## LRRC57 (Leucine rich repeat containing 57) in Equus caballus

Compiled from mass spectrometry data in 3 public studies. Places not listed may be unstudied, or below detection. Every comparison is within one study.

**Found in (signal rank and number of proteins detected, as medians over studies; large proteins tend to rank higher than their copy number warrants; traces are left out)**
- superficial digital flexor tendon: rank 1100 of 4600 (1 study)
- articular cartilage: rank 950 of 3000 (1 study)
- common digital extensor tendon: rank 1200 of 3800 (1 study)
- deep digital flexor tendon: rank 1200 of 3900 (1 study)
- right atrium: rank 2500 of 4800 (1 study)
- right ventricle: rank 2500 of 4600 (1 study)
- left ventricle: rank 2500 of 4500 (1 study)
- left atrium: rank 2800 of 4500 (1 study)